Rattus norvegicus Profilin-3 (Pfn3)

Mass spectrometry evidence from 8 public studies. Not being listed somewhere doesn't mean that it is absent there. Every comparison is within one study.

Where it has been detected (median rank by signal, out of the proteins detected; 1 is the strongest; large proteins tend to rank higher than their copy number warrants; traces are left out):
• spermatids; no. 950 of 4200 (1 study)
• spermatocytes; no. 1200 of 4300 (1 study)
• testis; no. 1300 of 3000 (4 studies, 1000 to 3000)
• lung; no. 2200 of 5100 (1 study)
• kidney; no. 3700 of 6500 (2 studies, 2100 to 5300)

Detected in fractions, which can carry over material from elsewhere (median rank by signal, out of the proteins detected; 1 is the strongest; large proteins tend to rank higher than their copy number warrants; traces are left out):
• spermatids, manchette; no. 450 of 1700 (1 study)
• INS-1E cells, cytoplasm; no. 1600 of 6800 (1 study)

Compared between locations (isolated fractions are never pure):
• cytoplasm vs total lysate, in Rattus norvegicus INS-1E cells: 18-fold higher (n=3)
• testis vs liver, both fresh frozen, in Rattus norvegicus: 2-fold higher (n=4)
• testis vs kidney, in Rattus norvegicus: 1.7-fold lower (n=4)